# Oxidized phospholipids in human MDA-MB-231 breast cancer cells with stable Zeb1 knockdown versus control shRNA, DMSO-treated

Zeb1 is a transcription factor that drives epithelial-mesenchymal transition. It has been linked to ferroptosis sensitivity through its control of enzymes that set the balance of polyunsaturated and monounsaturated fatty acids in phospholipids. Stably transduced MDA-MB-231 breast cancer cells with a Zeb1-targeting shRNA or a control shRNA were exposed to DMSO vehicle for 2 h. Oxidized PE, PC and PI species carrying 20:4 or 22:4 chains with one to three added oxygens were then measured by targeted LC-MS/MS.

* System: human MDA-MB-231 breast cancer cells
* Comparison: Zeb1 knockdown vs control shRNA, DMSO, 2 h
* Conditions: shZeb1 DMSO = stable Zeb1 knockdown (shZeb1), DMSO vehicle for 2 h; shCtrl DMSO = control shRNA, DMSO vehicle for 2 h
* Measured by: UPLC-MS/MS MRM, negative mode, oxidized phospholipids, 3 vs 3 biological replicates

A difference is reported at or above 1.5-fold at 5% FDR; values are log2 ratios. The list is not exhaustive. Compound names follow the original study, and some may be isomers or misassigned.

Of 33 compounds compared, none was higher and 33 lower in “shZeb1 DMSO” than in “shCtrl DMSO”.

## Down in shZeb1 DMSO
PE 18:1/20:4;O2: -4.9, 3/3 agree; PI 18:0/20:4;O3: -4.5, 3/3 agree; PC 16:0/20:4;O2: -4.5, 3/3 agree; PI 18:1/20:4;O3: -4.1, 2/2 agree; PI 18:0/20:4;O2: -3.9, 3/3 agree; PC 18:0/20:4;O2: -3.8, 3/3 agree; PE 18:0/22:4;O2 (tentative): -3.8, 3/3 agree; PI 18:0/22:4;O3 (tentative): -3.6, 3/3 agree; PC 18:1/20:4;O2: -3.6, 3/3 agree; PE 18:0/22:4;O3 (tentative): -3.0, 3/3 agree; PC 16:0/20:4;O3: -2.9, 2/2 agree; PC 18:0/20:4;O: -2.9, 3/3 agree; PE 18:1/20:4;O3: -2.9, 3/3 agree; PE 16:0/20:4;O3: -2.8, 3/3 agree.
PE 18:0/20:4;O3: -2.8, 3/3 agree; PI 18:0/22:4;O: -2.7, 3/3 agree; PI 18:0/20:4;O: -2.5, 3/3 agree; PC 16:0/22:4;O: -2.3, 2/2 agree; PE 16:0/22:4;O3 (tentative): -2.2, 3/3 agree; PE 16:0/22:4;O: -2.0, 3/3 agree; PE 18:0/20:4;O2: -1.9, 3/3 agree; PE 16:0/22:4;O2 (tentative): -1.9, 3/3 agree; PC 18:1/20:4;O: -1.7, 3/3 agree; PE 18:0/20:4;O: -1.7, 3/3 agree; PE 16:0/20:4;O2: -1.7, 3/3 agree; PC 16:0/20:4;O: -1.7, 3/3 agree; PI 18:0/22:4;O2 (tentative): -1.6, 2/2 agree; PE 18:1/20:4;O: -1.5, 3/3 agree.
PC 18:0/22:4;O: -1.4, 3/3 agree; PI 18:1/20:4;O: -1.4, 3/3 agree; PE 16:0/20:4;O: -1.3, 3/3 agree; PI 16:0/20:4;O: -1.3, 3/3 agree; PE 18:0/22:4;O: -1.0, 3/3 agree.

Every measured oxidized species is lower in the knockdown cells, across all three phospholipid classes and all oxidation levels. The knockdown and control cells are separately derived stable lines, so some of the difference could reflect line-to-line variation rather than Zeb1 alone.